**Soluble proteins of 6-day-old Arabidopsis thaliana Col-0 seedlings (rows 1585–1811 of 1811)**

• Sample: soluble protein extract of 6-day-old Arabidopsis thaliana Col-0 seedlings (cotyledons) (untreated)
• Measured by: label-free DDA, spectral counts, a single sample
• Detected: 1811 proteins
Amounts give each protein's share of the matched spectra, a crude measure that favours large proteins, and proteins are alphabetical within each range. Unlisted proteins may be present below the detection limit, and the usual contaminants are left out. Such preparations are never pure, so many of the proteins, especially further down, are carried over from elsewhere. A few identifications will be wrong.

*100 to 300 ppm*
gene name	accession	name	usual location
2-OXOGLUTARATE	Q9LJ65	2-oxoglutarate (2OG) and Fe(II)-dependent oxygenase superfamily protein	
AAE13	Q8H151	Malonate--CoA ligase	cytoplasm and nucleus
ABH1	Q9SIU2	Nuclear cap-binding protein subunit 1	nucleus and cytoplasm
ADF4	Q9ZSK3	Actin-depolymerizing factor 4	cytoplasm and cytoskeleton
AGD9	Q9FIQ0	Probable ADP-ribosylation factor GTPase-activating protein AGD9	
AIM1	Q9ZPI6	Peroxisomal fatty acid beta-oxidation multifunctional protein AIM1	peroxisome
AK1	Q9LYU8	Aspartokinase 1, chloroplastic	plastid and chloroplast
AKR4C10	Q84TF0	Aldo-keto reductase family 4 member C10	
AN1_LOCUS14714	A0A654FH82	MD-2-related lipid-recognition domain-containing protein	
AN1_LOCUS1623	A0A654EF52	Bet v I/Major latex protein domain-containing protein	
AN1_LOCUS16426	A0A654FJH4	Phosphoglycerate mutase family protein	
AN1_LOCUS16528	A0A654FJV1	AB hydrolase-1 domain-containing protein	
AN1_LOCUS2934	A0A654EDK4	HXXXD-type acyl-transferase family protein	
AN1_LOCUS7097	A0A654ESB3	(thale cress) hypothetical protein	
ASA2	P32069	Anthranilate synthase alpha subunit 2, chloroplastic	plastid and chloroplast
At1g06690	Q94A68	Uncharacterized oxidoreductase At1g06690, chloroplastic	plastid and chloroplast
At1g06900	F4HNU6	Nardilysin-like	
At1g21680	Q9XI10	DPP6 N-terminal domain-like protein	
At1g29660	Q9C7N5	GDSL esterase/lipase At1g29660	secreted and extracellular space
At1g48660	A0A1P8AV88	Auxin-responsive GH3 family protein	
At1g60000	A0A178WD38	(thale cress) hypothetical protein	
At1g60070	Q9ZUI6	AP-1 complex subunit gamma-2	Golgi and cytoplasmic vesicle
At1g61900	Q8GUI4	Uncharacterized GPI-anchored protein At1g61900	cell membrane
At1g62020	Q94A40	Coatomer subunit alpha-1	cytoplasm and Golgi
At1g68590	Q9SX22	Small ribosomal subunit protein cS23z	plastid and chloroplast
At1g73110	A0A5S9WTY3	Ribulose bisphosphate carboxylase/oxygenase activase, chloroplastic	
At1g77122	Q56XE2	At1g77122	
At2g26780	F4IVJ8	ARM repeat superfamily protein	
At2g33845	Q8RYC3	Expressed protein	
At2g37500	Q9ZUR7	Arginine biosynthesis bifunctional protein ArgJ, chloroplastic	plastid and chloroplast
At2g43590	O24658	Endochitinase At2g43590	
At2g44790	O80517	Uclacyanin-2	cell membrane
At3g01520	Q8LGG8	Universal stress protein A-like protein	
At3g07470	A0A384LM28	DUF538 family protein	
At3g09250	F4IZV9	Nuclear transport factor 2 (NTF2) family protein	
At3g12800	Q9LTV6	Peroxisomal 2,4-dienoyl-CoA reductase [(3E)-enoyl-CoA-producing]	peroxisome
At3g20820	Q9LT39	Leucine-rich repeat (LRR) family protein	
At4g17560	Q8W463	Large ribosomal subunit protein bL19cz	plastid and chloroplast
At4g23560	Q9SUS0	Endoglucanase 20	secreted
At4g24930	Q9SW33	Thylakoid lumenal 17.9 kDa protein, chloroplastic	plastid and chloroplast
At4g26910	Q8H107	Dihydrolipoyllysine-residue succinyltransferase component of 2-oxoglutarate dehydrogenase complex 2, mitochondrial	mitochondrion
At4g27450	Q93V62	AT4g27450/F27G19_50	
At4g28706	F4JM15	PfkB-like carbohydrate kinase family protein	
At4g29490	A0A5S9XZ61	Xaa-Pro dipeptidase	
At4g31140	Q9M088	Glucan endo-1,3-beta-glucosidase 5	cell membrane
At5g02890	Q9LYZ6	At5g02890	
At5g10160	Q9LX13	3-hydroxyacyl-[acyl-carrier-protein] dehydratase	
At5g16040	Q9LFS0	At5g16040	
At5g22580	Q9FK81	Stress-response A/B barrel domain-containing protein At5g22580	
At5g22620	Q9FNJ9	Probable 2-carboxy-D-arabinitol-1-phosphatase	plastid and chloroplast
At5g23250	Q8LAD2	Succinate--CoA ligase [ADP-forming] subunit alpha-2, mitochondrial	mitochondrion
At5g25070	Q8L4Q6	Neurofilament light protein	
At5g35170	Q8VYL1	Adenylate kinase 5, chloroplastic	plastid and chloroplast
At5g42250	Q9FH04	Alcohol dehydrogenase-like 7	cytoplasm
At5g51830	Q9FLH8	Probable fructokinase-7	
At5g57330	A0A178UC08	glucose-6-phosphate 1-epimerase	
AT9943_LOCUS11533	A0A7G2EP35	Serine/threonine-protein phosphatase	
AT9943_LOCUS11604	A0A7G2EN27	(thale cress) hypothetical protein	
AT9943_LOCUS17149	A0A7G2F241	(thale cress) hypothetical protein	
AT9943_LOCUS17769	A0A7G2FAQ8	(thale cress) hypothetical protein	
AT9943_LOCUS18608	A0A7G2FD53	(thale cress) hypothetical protein	
AT9943_LOCUS19608	A0A7G2F8W7	(thale cress) hypothetical protein	
AT9943_LOCUS3974	A0A7G2E445	(thale cress) hypothetical protein	
AT9943_LOCUS4049	A0A7G2E185	Nucleolar protein 56	
AT9943_LOCUS5174	A0A7G2E3S3	phosphoglucomutase (alpha-D-glucose-1,6-bisphosphate-dependent)	
AT9943_LOCUS5251	A0A7G2E253	Leucine-rich repeat and WD repeat-containing protein 1	
AT9943_LOCUS5686	A0A7G2E3E1	Eukaryotic translation initiation factor 5B	
AT9943_LOCUS995	A0A7G2DS34	starch synthase	
AXX17_At1g42740	A0A178WDI5	HON5	
AXX17_At1g74870	A0A178WG11	BED-type domain-containing protein	
AXX17_At2g43130	A0A178VPX9	BEACH domain-containing protein C2	
AXX17_At3g12040	A0A178VLJ5	GTPase Der	
AXX17_At3g17720	A0A384KE43	(thale cress) hypothetical protein	
AXX17_At3g19090	A0A178VA45	HON4	
AXX17_At3g25510	A0A178VA43	HGL1	
AXX17_At3g54270	A0A178VK27	Uncharacterized protein	
AXX17_At4g11540	A0A178V5V4	(S)-ureidoglycine aminohydrolase cupin domain-containing protein	
AXX17_At4g18800	A0A178UYX5	(thale cress) hypothetical protein	
AXX17_At5g41390	A0A178UL14	Uncharacterized protein	
B''BETA	Q5QIT3	Serine/threonine protein phosphatase 2A regulatory subunit B''beta	
BAM1	Q9LIR6	Beta-amylase 1, chloroplastic	plastid and chloroplast
BCAT5	Q9FYA6	Branched-chain-amino-acid aminotransferase 5, chloroplastic	plastid and chloroplast
BCE2	Q9M7Z1	Lipoamide acyltransferase component of branched-chain alpha-keto acid dehydrogenase complex, mitochondrial	mitochondrion
BGLU16	Q9M1D0	Beta-glucosidase 16	
BGLU42	Q9FIW4	Beta-glucosidase 42	
BSD2	Q9SN73	Protein BUNDLE SHEATH DEFECTIVE 2, chloroplastic	plastid and chloroplast
C24_LOCUS14546	A0A5S9XHG3	Alpha/beta-Hydrolases superfamily protein	
CCT6B	Q8L7N0	T-complex protein 1 subunit zeta 2	cytoplasm
CEP3	Q9STL5	KDEL-tailed cysteine endopeptidase CEP3	endoplasmic reticulum
CFIS2	Q8GXS3	Pre-mRNA cleavage factor Im 25 kDa subunit 2	nucleus
CHY1	Q9LKJ1	3-hydroxyisobutyryl-CoA hydrolase 1	peroxisome
CML27	Q9LE22	Probable calcium-binding protein CML27	
CRR6	O82258	Protein CHLORORESPIRATORY REDUCTION 6, chloroplastic	plastid and chloroplast
CSD1	P24704	Superoxide dismutase [Cu-Zn] 1	cytoplasm and cytosol
CSN2	Q8W207	COP9 signalosome complex subunit 2	cytoplasm and nucleus
CSN6A	Q8W206	COP9 signalosome complex subunit 6a	cytoplasm and nucleus
CSN7	Q94JU3	COP9 signalosome complex subunit 7	cytoplasm and nucleus
CSY2	Q9LXS6	Citrate synthase 2, peroxisomal	peroxisome
CYSD1	Q9S6Z7	Bifunctional L-3-cyanoalanine synthase/cysteine synthase D1	cytoplasm
CYSD2	Q9SXS7	Bifunctional L-3-cyanoalanine synthase/cysteine synthase D2	cytoplasm
DAAR2	F4JHW1	Phenazine biosynthesis PhzC/PhzF protein	
DCD	F4HYF3	Bifunctional D-cysteine desulfhydrase/1-aminocyclopropane-1-carboxylate deaminase, mitochondrial	mitochondrion
DEGP7	Q8RY22	Protease Do-like 7	cytoplasm
DHS1	P29976	Phospho-2-dehydro-3-deoxyheptonate aldolase 1, chloroplastic	plastid and chloroplast
DIN10	F4K470	galactinol--sucrose galactosyltransferase	
DJ1E	Q9ZV19	DJ-1 protein homolog E	
DL3505W	Q8LAM2	At4g14930	
DRG1	Q9LQK0	Developmentally-regulated G-protein 1	cytoplasmic vesicle and cytoplasm
DSK2B	Q9SII8	Ubiquitin domain-containing protein DSK2b	nucleus and cytoplasm
ECH2	Q8VYI3	Enoyl-CoA hydratase 2, peroxisomal	peroxisome
ECI3	O23300	Enoyl-CoA delta isomerase 3	cytoplasm and nucleus
ECT2	Q9LJE5	YTH domain-containing protein ECT2	cytoplasm and nucleus
ENODL17	Q39131	Early nodulin-like protein 17	cell membrane
ERD10	P42759	Dehydrin ERD10	
ERD14	P42763	Dehydrin ERD14	
FER4	Q9S756	Ferritin-4, chloroplastic	plastid and chloroplast
FIM5	Q9FKI0	Fimbrin-5	cytoplasm and cytoskeleton
FKBP19	Q9LYR5	Peptidyl-prolyl cis-trans isomerase FKBP19, chloroplastic	plastid and chloroplast
FLA7	Q9SJ81	Fasciclin-like arabinogalactan protein 7	cell membrane
FLK	Q9SR13	Flowering locus K homology domain	nucleus and cytoplasm
FMOGS-OX5	A8MRX0	Flavin-containing monooxygenase FMO GS-OX5	
FTRC	Q9SJ89	Ferredoxin-thioredoxin reductase catalytic chain, chloroplastic	plastid and chloroplast
GASA1	P46689	Gibberellin-regulated protein 1	secreted
GDPD5	Q9C907	Glycerophosphodiester phosphodiesterase GDPD5	secreted and cell wall
GEM	Q8S8F8	GLABRA2 expression modulator	
GGP3	Q9M0A5	Gamma-glutamyl peptidase 3	cytoplasm and cytosol
GLN1-5	Q8GXW5	Glutamine synthetase cytosolic isozyme 1-5	cytoplasm
GLUTRBP	Q9LU39	Glutamyl-tRNA reductase-binding protein, chloroplastic	plastid and chloroplast
GPP2	Q8VZP1	(DL)-glycerol-3-phosphatase 2	cytoplasm
GSTU7	Q9ZW24	Glutathione S-transferase U7	cytoplasm and cytosol
GSTU8	Q9SR36	Glutathione S-transferase U8	cytoplasm and cytosol
HHL1	Q8LDL0	Protein HHL1, chloroplastic	plastid and chloroplast
HMGB3	P93047	High mobility group B protein 3	nucleus and cytoplasm
HMT-2	Q9M1W4	Homocysteine S-methyltransferase 2	
HOP3	Q9STH1	Hsp70-Hsp90 organizing protein 3	cytoplasm and nucleus
HSP90-2	P55737	Heat shock protein 90-2	cytoplasm
HST	Q9FI78	Shikimate O-hydroxycinnamoyltransferase	
IF3-4	Q94B52	Translation initiation factor IF3-4, chloroplastic	plastid and chloroplast
IMPL1	Q94F00	Phosphatase IMPL1, chloroplastic	plastid and chloroplast
ISPE	O81014	4-diphosphocytidyl-2-C-methyl-D-erythritol kinase, chloroplastic	plastid and chloroplast
ITPK4	O80568	Inositol 1,3,4-trisphosphate 5/6-kinase 4	
KIN10	Q38997	SNF1-related protein kinase catalytic subunit alpha KIN10	plastid and chloroplast
LGALDH	O81884	L-galactose dehydrogenase	
LIF2	Q9ASP6	Heterogeneous nuclear ribonucleoprotein Q	nucleus and cytoplasm
LKR/SDH	Q9SMZ4	Alpha-aminoadipic semialdehyde synthase	cytoplasm
MAGO	O23676	Protein mago nashi homolog	nucleus and nucleolus
MAP1D	Q9FV50	Methionine aminopeptidase 1D, chloroplastic/mitochondrial	plastid and chloroplast
MDC12.19	Q6GKV1	Protein GET4	cytoplasm and cytosol
MES3	O80477	Methylesterase 3	
MORF2	O22793	Multiple organellar RNA editing factor 2, chloroplastic	plastid and chloroplast
MP3	Q9SK39	Probable steroid-binding protein 3	nucleus
MSI2	O22468	WD-40 repeat-containing protein MSI2	nucleus
NAA10	Q9FKI4	N-terminal acetyltransferase A complex catalytic subunit NAA10	
NAGLU	Q9FNA3	Alpha-N-acetylglucosaminidase	
NSP2	O49326	Thiohydroximate-O-sulfate sulfur/sulfate-lyase (nitrile-forming) NSP2	
NTF2A	Q9FZK4	Nuclear transport factor 2A	cytoplasm and nucleus
NUDT20	Q8VXZ0	Nudix hydrolase 20, chloroplastic	plastid and chloroplast
PA200	F4JC97	Proteasome activator subunit 4	
PBD2	O24633	Proteasome subunit beta type-2-B	cytoplasm and nucleus
PBP2	O04313	PYK10-binding protein 2	
PDF1A	Q9FV53	Peptide deformylase 1A, chloroplastic/mitochondrial	plastid and chloroplast
PDX12	Q9ZNR6	Pyridoxal 5'-phosphate synthase-like subunit PDX1.2	cytoplasm
PER3	O23044	Peroxidase 3	secreted
PGDH3	Q9LT69	D-3-phosphoglycerate dehydrogenase 3, chloroplastic	plastid and chloroplast
PGL3	Q84WW2	6-phosphogluconolactonase 3, chloroplastic	plastid and chloroplast
PIN1	Q9SL42	Peptidyl-prolyl cis-trans isomerase Pin1	
PMAT1	Q940Z5	Phenolic glucoside malonyltransferase 1	
PME44	Q9SMY7	Probable pectinesterase/pectinesterase inhibitor 44	secreted and cell wall
PP2AB1	Q38821	Serine/threonine protein phosphatase 2A 55 kDa regulatory subunit B alpha isoform	
PPA2	P21216	Soluble inorganic pyrophosphatase 2	cytoplasm
PPD3	Q9S720	PsbP domain-containing protein 3, chloroplastic	plastid and chloroplast
PPD6	Q9LXX5	PsbP domain-containing protein 6, chloroplastic	plastid and chloroplast
psaA	P56766	Photosystem I P700 chlorophyll a apoprotein A1	plastid and chloroplast
psaC	P62090	Photosystem I iron-sulfur center	plastid and chloroplast
PSAE1	Q9S831	Photosystem I reaction center subunit IV A, chloroplastic	plastid and chloroplast
PSAT2	Q9SHP0	Phosphoserine aminotransferase 2, chloroplastic	plastid and chloroplast
PSRP5	Q9LER7	Large ribosomal subunit protein cL37	plastid and chloroplast
PTAC10	F4JF21	Protein PLASTID TRANSCRIPTIONALLY ACTIVE 10	plastid and chloroplast
PYL1	Q8VZS8	Abscisic acid receptor PYL1	cytoplasm and nucleus
RABE1C	P28186	Ras-related protein RABE1c	Golgi and cell membrane
RBP45B	Q9SAB3	Polyadenylate-binding protein RBP45B	nucleus
ROSY1	Q9AST8	MD-2-related lipid-recognition protein ROSY1	cytoplasm
RP1	O49562	Pyruvate, phosphate dikinase regulatory protein 1, chloroplastic	plastid and chloroplast
RPL10AA	Q8VZB9	Large ribosomal subunit protein uL1z	
RPL18B	P42791	Large ribosomal subunit protein eL18y	cytoplasm
RPL27B	Q8LCL3	Large ribosomal subunit protein eL27y	
RPL30C	Q9LSA3	Large ribosomal subunit protein eL30x	
RPL37B	Q43292	Large ribosomal subunit protein eL37y	
RPL7D	Q9LHP1	Large ribosomal subunit protein uL30w	
RPL8C	Q42064	Large ribosomal subunit protein uL2x	
RPL9D	Q9SZX9	Large ribosomal subunit protein uL6x	
RPN1B	Q6XJG8	26S proteasome non-ATPase regulatory subunit 2 homolog B	
RPN3B	Q9LQR8	26S proteasome non-ATPase regulatory subunit 3 homolog B	
RPP2A	P51407	Large ribosomal subunit protein P2z	
RPP3A	Q9SVZ6	Large ribosomal subunit protein P3z	
rps14	P56804	Small ribosomal subunit protein uS14c	plastid and chloroplast
RPS21C	Q3E902	Small ribosomal subunit protein eS21y	
RPS25E	Q9T029	Small ribosomal subunit protein eS25w	
RPS3A	Q9SIP7	Small ribosomal subunit protein uS3z	
RPS6	Q8VY91	Small ribosomal subunit protein bS6c	plastid and chloroplast
S-ACP-DES5	Q9M879	Stearoyl-[acyl-carrier-protein] 9-desaturase 5, chloroplastic	plastid and chloroplast
SBT1.8	Q9ZUF6	Subtilisin-like protease SBT1.8	secreted
SCPL29	Q949Q7	Serine carboxypeptidase-like 29	secreted
SEC24B	Q9M291	Protein transport protein SEC24 B	cytoplasmic vesicle and copii-coated vesicle membrane
SKL1	Q9LW20	Probable inactive shikimate kinase like 1, chloroplastic	plastid and chloroplast
SKU5	Q9SU40	Monocopper oxidase-like protein SKU5	secreted and cell wall
T19K24.17	O48588	Molybdenum cofactor sulfurase family protein	
T1B9.26	Q9SFT9	PPPDE putative thiol peptidase family protein	
THA2	Q9FPH3	Probable low-specificity L-threonine aldolase 2	
TOL1	Q9LFL3	TOM1-like protein 1	membrane
TPS5	O23617	Alpha,alpha-trehalose-phosphate synthase [UDP-forming] 5	
TRAPPC5	Q9FGU1	Trafficking protein particle complex subunit	
TRAPPC6	Q9CAW4	Transport protein particle (TRAPP) component	
TRM4B	Q8L601	S-adenosyl-L-methionine-dependent methyltransferases superfamily protein	
TRZ2	Q8L633	tRNase Z TRZ2, chloroplastic	plastid and chloroplast
TTL	Q9LVM5	Uric acid degradation bifunctional protein TTL	cell membrane and peroxisome
TTM3	Q9SIY3	Triphosphate tunnel metalloenzyme 3	nucleus
UBC7	Q42540	Ubiquitin-conjugating enzyme E2 7	
UGD3	Q9LF33	UDP-glucose 6-dehydrogenase 3	
UGGT	Q0WL80	UDP-glucose:glycoprotein glucosyltransferase	endoplasmic reticulum
UGT71C5	Q9FE68	UDP-glycosyltransferase 71C5	
UGT85A1	Q9SK82	UDP-glycosyltransferase 85A1	
URH2	Q8LAC4	Probable uridine nucleosidase 2	cytoplasm and cytosol
UXS5	Q9SN95	UDP-glucuronic acid decarboxylase 5	cytoplasm
VHA-F	Q9ZQX4	V-type proton ATPase subunit F	vacuole
VIK	Q9XI87	Serine/threonine-protein kinase VIK	vacuole
XTH24	P24806	Xyloglucan endotransglucosylase/hydrolase protein 24	secreted and cell wall